# Sodium-dependent phosphate transport protein 2C (Slc34a3) in Rattus norvegicus [Q8K4R8]

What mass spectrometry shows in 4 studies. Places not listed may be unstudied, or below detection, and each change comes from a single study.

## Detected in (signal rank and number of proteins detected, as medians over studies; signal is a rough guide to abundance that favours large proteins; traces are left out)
* kidney tubules  rank 2000 of 5900 (1 study)
* glomerulus  rank 2500 of 6200 (1 study)
* kidney  rank 3500 of 7300 (3 studies, 2700 to 4000)